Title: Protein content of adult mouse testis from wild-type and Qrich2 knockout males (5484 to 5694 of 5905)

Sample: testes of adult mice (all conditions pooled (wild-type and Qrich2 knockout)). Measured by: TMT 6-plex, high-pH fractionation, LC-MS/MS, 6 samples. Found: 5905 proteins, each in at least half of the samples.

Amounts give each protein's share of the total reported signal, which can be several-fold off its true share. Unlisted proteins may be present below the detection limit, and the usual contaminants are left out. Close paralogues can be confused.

Centromere protein F (Cenpf) [E9Q3P4] | 11 ppm
Meiosis-specific kinetochore protein (Meikin) [Q5F2C3] | 11 ppm
Serine/threonine-protein kinase RIO1 (Riok1) [Q922Q2] | 11 ppm
ADP-ribosylhydrolase ARH3 (Adprs) [Q8CG72] | 11 ppm
Ott protein (Ott) [Q62012] | 11 ppm
Exosome complex exonuclease RRP42 (Exosc7) [Q9D0M0] | 11 ppm
tRNA-dihydrouridine(16/17) synthase [NAD(P)(+)]-like (Dus1l) [Q8C2P3] | 11 ppm
Ribonuclease P protein subunit p30 (Rpp30) [O88796] | 11 ppm
Coatomer subunit zeta-2 (Copz2) [Q9JHH9] | 11 ppm
WD repeat-containing protein 3 (Wdr3) [Q8BHB4] | 11 ppm
Protein O-linked-mannose beta-1,2-N-acetylglucosaminyltransferase 1 (Pomgnt1) [Q91X88] | 11 ppm
Ubiquitin carboxyl-terminal hydrolase 2 (Usp2) [O88623] | 11 ppm
Tubulin polyglutamylase complex subunit 1 (Tpgs1) [Q99MS8] | 11 ppm
Thiamine pyrophosphokinase 1 (Tpk1) [Q9R0M5] | 11 ppm
Ninein-like protein (Ninl) [Q6ZQ12] | 11 ppm
Microfibril-associated glycoprotein 4 (Mfap4) [Q9D1H9] | 11 ppm
Raftlin-2 (Rftn2) [Q8CHX7] | 11 ppm
Serine/threonine-protein kinase 11-interacting protein (Stk11ip) [Q3TAA7] | 11 ppm
Arginine-hydroxylase NDUFAF5, mitochondrial (Ndufaf5) [A2APY7] | 11 ppm
Protein IMPACT (Impact) [O55091] | 11 ppm
RING-type E3 ubiquitin transferase (Mkrn1) [Q8C5B6] | 11 ppm
Deoxyguanosine kinase, mitochondrial (Dguok) [Q9QX60] | 11 ppm
Ubiquitin-like protein ATG12 (Atg12) [Q9CQY1] | 11 ppm
Protein RRP5 homolog (Pdcd11) [Q6NS46] | 11 ppm
Testican-2 (Spock2) [Q9ER58] | 11 ppm
Sodium/calcium exchanger 2 (Slc8a2) [Q8K596] | 11 ppm
Lipid scramblase CLPTM1L (Clptm1l) [Q8BXA5] | 11 ppm
Mitochondrial thiamine pyrophosphate carrier (Slc25a19) [Q9DAM5] | 11 ppm
Menin (Men1) [O88559] | 11 ppm
Mediator of RNA polymerase II transcription subunit 9 (Med9) [Q8VCS6] | 11 ppm
Cyclin-dependent kinase 9 (Cdk9) [Q99J95] | 11 ppm
Interferon-induced, double-stranded RNA-activated protein kinase (Eif2ak2) [Q03963] | 11 ppm
Protein O-mannosyl-transferase TMEM260 (Tmem260) [Q8BMD6] | 11 ppm
ATPase WRNIP1 (Wrnip1) [Q91XU0] | 11 ppm
Lebercilin (Lca5) [Q80ST9] | 11 ppm
Corrinoid adenosyltransferase MMAB (Mmab) [Q9D273] | 11 ppm
Caskin-1 (Caskin1) [Q6P9K8] | 11 ppm
Tyrosine-protein kinase Yes (Yes1) [Q04736] | 11 ppm
Pleckstrin homology domain-containing family M member 2 (Plekhm2) [Q80TQ5] | 11 ppm
Intraflagellar transport protein 25 homolog (Ift25) [Q9D6H2] | 11 ppm
Chromosome-associated kinesin KIF4 (Kif4) [P33174] | 11 ppm
Protein unc-119 homolog B (Unc119b) [Q8C4B4] | 11 ppm
SUN domain-containing protein 5 (Sun5) [Q9DA32] | 11 ppm
WD repeat-containing protein 74 (Wdr74) [Q8VCG3] | 11 ppm
G2/mitotic-specific cyclin-B2 (Ccnb2) [P30276] | 11 ppm
Uncharacterized protein C16orf86 homolog (Q9D4A5) | 11 ppm
Peroxisomal biogenesis factor 3 (Pex3) [Q9QXY9] | 11 ppm
Myotubularin-related protein 12 (Mtmr12) [Q80TA6] | 11 ppm
Leucine-rich repeat-containing protein 28 (Lrrc28) [Q3TX51] | 11 ppm
Sushi domain-containing protein 3 (Susd3) [Q9D176] | 11 ppm
Cholesterol 24-hydroxylase (Cyp46a1) [Q9WVK8] | 11 ppm
Integrator complex subunit 6 (Ints6) [Q6PCM2] | 11 ppm
DMRT-like family C1a (Dmrtc1a) [B1AX34] | 11 ppm
Cilia- and flagella-associated protein 44 (Cfap44) [E9Q5M6] | 11 ppm
Cyclin-dependent kinase-like 3 (Cdkl3) [Q8BLF2] | 11 ppm
Signal peptidase complex catalytic subunit SEC11C (Sec11c) [Q9D8V7] | 11 ppm
Nischarin (Nisch) [Q80TM9] | 11 ppm
Doublesex- and mab-3-related transcription factor 1 (Dmrt1) [Q9QZ59] | 11 ppm
EF-hand domain-containing family member C2 (Efhc2) [Q9D485] | 11 ppm
Immunity-related GTPase family M protein 1 (Irgm1) [Q60766] | 11 ppm
EF-hand domain-containing family member B (Efhb) [Q8CDU5] | 11 ppm
Formin-like protein 3 (Fmnl3/Fmnl2) [Q6ZPF4] | 10 ppm
TGF-beta-activated kinase 1 and MAP3K7-binding protein 1 (Tab1) [Q8CF89] | 10 ppm
TATA-box binding protein associated factor 4 (Taf4) [E9QAP7] | 10 ppm
Septin-6 (Septin6) [Q9R1T4] | 10 ppm
CD82 antigen (Cd82) [P40237] | 10 ppm
Reversion-inducing cysteine-rich protein with Kazal motifs (Reck) [Q9Z0J1] | 10 ppm
Piercer of microtubule wall 1 protein (Pierce1) [Q5BN45] | 10 ppm
Derlin-2 (Derl2) [Q8BNI4] | 10 ppm
All-trans-retinol 13,14-reductase (Retsat) [Q64FW2] | 10 ppm
3',5'-cyclic-AMP phosphodiesterase 4A (Pde4a) [O89084] | 10 ppm
Protein Niban 2 (Niban2) [Q8R1F1] | 10 ppm
Sequestosome-1 (Sqstm1) [Q64337] | 10 ppm
Terminal uridylyltransferase 7 (Tut7) [Q5BLK4] | 10 ppm
Transcriptional repressor p66-beta (Gatad2b) [Q8VHR5] | 10 ppm
E2F-associated phosphoprotein (Eapp) [Q5BU09] | 10 ppm
MAP/microtubule affinity-regulating kinase 3 (Mark3) [Q03141] | 10 ppm
Phosphatidylserine synthase 2 (Ptdss2) [Q9Z1X2] | 10 ppm
OTU domain-containing protein 6A (Otud6a) [Q6IE21] | 10 ppm
WD repeat domain phosphoinositide-interacting protein 3 (Wdr45b) [Q9CR39] | 10 ppm
WD repeat-containing protein WRAP73 (Wrap73) [Q9JM98] | 10 ppm
Protamine-2 (Prm2) [P07978] | 10 ppm
Mevalonate kinase (Mvk) [Q9R008] | 10 ppm
Male-specific lethal 1 homolog (Msl1) [Q6PDM1] | 10 ppm
F-box only protein 36 (Fbxo36) [Q9CQ24] | 10 ppm
Lysosomal phospholipase A and acyltransferase (Pla2g15) [Q8VEB4] | 10 ppm
Bcl-2-related ovarian killer protein (Bok) [O35425] | 10 ppm
Abl interactor 2 (Abi2) [P62484] | 10 ppm
FHF complex subunit HOOK-interacting protein 2B (Fhip2b) [Q80YR2] | 10 ppm
Single-strand selective monofunctional uracil DNA glycosylase (Smug1) [Q6P5C5] | 10 ppm
NGFI-A-binding protein 2 (Nab2) [Q61127] | 10 ppm
Ras-related protein Rab-13 (Rab13) [Q9DD03] | 10 ppm
Partitioning defective 6 homolog beta (Pard6b) [Q9JK83] | 9.9 ppm
Interleukin-1 receptor-associated kinase 1-binding protein 1 (Irak1bp1) [Q9ESJ7] | 9.9 ppm
Annexin A13 (Anxa13) [Q99JG3] | 9.9 ppm
Alpha- and gamma-adaptin-binding protein p34 (Aagab) [Q8R2R3] | 9.9 ppm
Iron-sulfur cluster transfer protein NUBPL (Nubpl) [Q9CWD8] | 9.9 ppm
6-pyruvoyl tetrahydrobiopterin synthase (Pts) [Q9R1Z7] | 9.9 ppm
Testis-expressed protein 38 (Tex38) [A2A8T7] | 9.8 ppm
Methyltransferase HEMK2 (Hemk2) [Q6SKR2] | 9.8 ppm
Serine/threonine-protein kinase PAK 3 (Pak3/Pak1) [Q61036] | 9.8 ppm
Thymidine kinase 2, mitochondrial (Tk2) [Q9R088] | 9.8 ppm
Ribonuclease 3 (Drosha) [Q5HZJ0] | 9.8 ppm
Serine/threonine-protein kinase A-Raf (Araf) [P04627] | 9.7 ppm
COMM domain-containing protein 8 (Commd8) [Q9CZG3] | 9.7 ppm
Iron-sulfur cluster assembly 1 homolog, mitochondrial (Isca1) [Q9D924] | 9.7 ppm
Complex III assembly factor LYRM7 (Lyrm7) [Q9DA03] | 9.6 ppm
Histone H2B variant L1 (H2bl1) [Q9D9Z7] | 9.6 ppm
Glycogen phosphorylase, muscle form (Pygm) [Q9WUB3] | 9.6 ppm
Complement C5 (C5) [P06684] | 9.6 ppm
Methyl-CpG-binding domain protein 2 (Mbd2) [Q9Z2E1] | 9.5 ppm
Peroxisomal biogenesis factor 39 (Pex39) [Q9D727] | 9.5 ppm
WD repeat-containing protein 41 (Wdr41) [Q3UDP0] | 9.5 ppm
Disabled homolog 2-interacting protein (Dab2ip) [Q3UHC7] | 9.5 ppm
Ubiquitin-protein ligase E3B (Ube3b) [Q9ES34] | 9.5 ppm
Histone-lysine N-methyltransferase SETD2 (Setd2) [E9Q5F9] | 9.5 ppm
Speckle targeted PIP5K1A-regulated poly(A) polymerase (Tut1) [Q8R3F9] | 9.5 ppm
Dimethyladenosine transferase 1, mitochondrial (Tfb1m) [Q8JZM0] | 9.4 ppm
Uncharacterized protein (Fbxl18) [Q3U4A0] | 9.4 ppm
E3 ubiquitin-protein ligase NRDP1 (Rnf41) [Q8BH75] | 9.4 ppm
Gm8334 [F7CD45] | 9.4 ppm
BTB/POZ domain-containing protein 1 (Btbd1) [P58544] | 9.4 ppm
COMM domain-containing protein 10 (Commd10) [Q8JZY2] | 9.4 ppm
Serine/threonine-protein kinase SIK3 (Sik3) [Q6P4S6] | 9.4 ppm
Zinc finger protein 646 (Zfp646) [Q6NV66] | 9.3 ppm
Protein DDI1 homolog 1 (Ddi1) [Q9DAF3] | 9.2 ppm
Phosphatidate phosphatase LPIN2 (Lpin2) [Q99PI5] | 9.2 ppm
Transmembrane protein 184A (Tmem184a) [Q3UFJ6] | 9.2 ppm
Nonsense-mediated mRNA decay factor SMG8 (Smg8) [Q8VE18] | 9.2 ppm
Akirin-2 (Akirin2) [B1AXD8] | 9.2 ppm
Ciliary microtubule inner protein 2C (Cimip2c) [Q9DAS2] | 9.1 ppm
Ubiquitin carboxyl-terminal hydrolase 32 (Usp32) [F8VPZ3] | 9.1 ppm
DNA-binding protein SMUBP-2 (Ighmbp2) [P40694] | 9.1 ppm
DNA-directed RNA polymerases I and III subunit RPAC2 (Polr1d) [P97304] | 9.1 ppm
Caspase-8 (Casp8) [O89110] | 9 ppm
WD repeat-containing protein 53 (Wdr53) [Q9DB94] | 9 ppm
Small subunit processome component 20 homolog (Utp20) [Q5XG71] | 9 ppm
Glutathione peroxidase 7 (Gpx7) [Q99LJ6] | 9 ppm
RNA 3'-terminal phosphate cyclase-like protein (Rcl1) [Q9JJT0] | 9 ppm
FYVE, RhoGEF and PH domain-containing protein 6 (Fgd6) [Q69ZL1] | 8.9 ppm
Olfactomedin-like protein 3 (Olfml3) [Q8BK62] | 8.9 ppm
Four and a half LIM domains protein 3 (Fhl3) [Q9R059] | 8.9 ppm
Putative methyltransferase NSUN7 (Nsun7) [Q14AW5] | 8.9 ppm
Hydroxyacylglutathione hydrolase-like protein (Haghl) [Q9DB32] | 8.9 ppm
Cilia- and flagella-associated protein 263 (Cfap263) [Q8C5T8] | 8.9 ppm
Homocysteine-responsive endoplasmic reticulum-resident ubiquitin-like domain member 1 protein (Herpud1) [Q9JJK5] | 8.9 ppm
Protein TALPID3 (Talpid3) [E9PV87] | 8.9 ppm
WASH complex subunit 1 (Washc1) [Q8VDD8] | 8.9 ppm
Dynamin-binding protein (Dnmbp) [Q6TXD4] | 8.8 ppm
Transcriptional adapter 3 (Tada3) [Q8R0L9] | 8.8 ppm
Di-N-acetylchitobiase (Ctbs) [Q8R242] | 8.8 ppm
Stromal interaction molecule 2 (Stim2) [P83093] | 8.8 ppm
Bromodomain-containing protein 1 (Brd1) [G5E8P1] | 8.8 ppm
Codanin-1 (Cdan1) [Q8CC12] | 8.8 ppm
Sorting nexin-21 (Snx21) [Q3UR97] | 8.8 ppm
Platelet-activating factor acetylhydrolase (Pla2g7) [Q60963] | 8.7 ppm
RNA N(6)-adenosine-methyltransferase METTL16 (Mettl16) [Q9CQG2] | 8.7 ppm
von Willebrand factor A domain-containing protein 1 (Vwa1) [Q8R2Z5] | 8.7 ppm
tRNA wybutosine-synthesizing protein 3 homolog (Tyw3) [Q8BSA9] | 8.7 ppm
Kinesin-like protein KIF22 (Kif22) [Q3V300] | 8.7 ppm
Caspase-3 (Casp3) [P70677] | 8.7 ppm
Coiled-coil domain-containing protein 69 (Ccdc69) [Q3TCJ8] | 8.6 ppm
Inter-alpha-trypsin inhibitor heavy chain H3 (Itih3) [Q61704] | 8.6 ppm
Ribosomal protein S6 kinase beta-1 (Rps6kb1) [Q8BSK8] | 8.6 ppm
Transport and Golgi organization protein 6 homolog (Tango6) [Q8C3S2] | 8.6 ppm
Serine/threonine-protein phosphatase 4 regulatory subunit 4 (Ppp4r4) [Q8C0Y0] | 8.6 ppm
Protein-tyrosine sulfotransferase 1 (Tpst1) [O70281] | 8.5 ppm
Dynein assembly factor with WD repeat domains 1 (Daw1) [D3Z7A5] | 8.5 ppm
High mobility group protein 20A (Hmg20a) [Q9DC33] | 8.5 ppm
Protein FAM78A (Fam78a) [Q8C552] | 8.4 ppm
Peptidyl-prolyl cis-trans isomerase FKBP10 (Fkbp10) [Q61576] | 8.4 ppm
Large ribosomal subunit protein uL4m (Mrpl4) [Q9DCU6] | 8.4 ppm
55 kDa erythrocyte membrane protein (Mpp1) [P70290] | 8.4 ppm
Calcium uniporter protein, mitochondrial (Mcu) [Q3UMR5] | 8.3 ppm
Coiled-coil domain containing 28A (Ccdc28a) [G3UX80] | 8.3 ppm
Small ribosomal subunit protein uS15m (Mrps15) [Q9DC71] | 8.3 ppm
5'-AMP-activated protein kinase subunit gamma-2 (Prkag2) [Q91WG5] | 8.3 ppm
Complement C2 (C2) [P21180] | 8.2 ppm
Tetratricopeptide repeat protein 39B (Ttc39b) [Q8BYY4] | 8.2 ppm
A-kinase anchor protein 9 (Akap9) [Q70FJ1] | 8.1 ppm
BBSome complex member BBS4 (Bbs4) [Q8C1Z7] | 8.1 ppm
Myocardin-related transcription factor A (Mrtfa) [Q8K4J6] | 8.1 ppm
Tyrosine--tRNA ligase, mitochondrial (Yars2) [Q8BYL4] | 8.1 ppm
P2X purinoceptor 2 (P2rx2) [Q8K3P1] | 8 ppm
Lethal(2) giant larvae protein homolog 1 (Llgl1) [Q80Y17] | 8 ppm
Dual specificity phosphatase 21 (Dusp21) [Q9D9D8] | 8 ppm
HSPB1-associated protein 1 (Hspbap1) [Q8BK58] | 8 ppm
Protein C3orf33 homolog (Q8BN57) | 8 ppm
[F-actin]-monooxygenase MICAL3 (Mical3) [Q8CJ19] | 7.9 ppm
Integral membrane protein GPR180 (Gpr180) [Q8BPS4] | 7.9 ppm
Nuclear factor 1 C-type (Nfic/Nfix) [P70255] | 7.9 ppm
Acyl-CoA dehydrogenase family member 10 (Acad10) [Q8K370] | 7.8 ppm
Glutamate rich 2 (Erich2) [D3Z5X9] | 7.7 ppm
DnaJ homolog subfamily C member 5 (Dnajc5) [P60904] | 7.6 ppm
Dyslexia-associated protein KIAA0319-like protein (Kiaa0319l) [Q8K135] | 7.6 ppm
Phosducin-like protein 3 (Pdcl3) [Q8BVF2] | 7.6 ppm
Tropomodulin-1 (Tmod1) [P49813] | 7.6 ppm
DnaJ homolog subfamily B member 14 (Dnajb14) [Q149L6] | 7.6 ppm
Mitofusin-2 (Mfn2) [Q80U63] | 7.6 ppm
Protein ecdysoneless homolog (Ecd) [Q9CS74] | 7.5 ppm
DCN1-like protein 3 (Dcun1d3) [Q8K0V2] | 7.5 ppm
Putative malate dehydrogenase 1B (Mdh1b) [Q5F204] | 7.5 ppm
Probable ATP-dependent RNA helicase DHX34 (Dhx34) [Q9DBV3] | 7.5 ppm
Arylamine N-acetyltransferase 2 (Nat2) [P50295] | 7.4 ppm
Inhibitor of nuclear factor kappa-B kinase subunit beta (Ikbkb) [O88351] | 7.4 ppm
Small G protein signaling modulator 3 (Sgsm3) [Q8VCZ6] | 7.4 ppm
Breakpoint cluster region protein (Bcr) [Q6PAJ1] | 7.4 ppm
Epithelial cell adhesion molecule (Epcam) [Q99JW5] | 7.4 ppm
Arylsulfatase B (Arsb) [P50429] | 7.4 ppm
Beta-adrenergic receptor kinase 1 (Grk2) [Q99MK8] | 7.3 ppm
Dehydrogenase/reductase SDR family member 13 (Dhrs13) [Q5SS80] | 7.3 ppm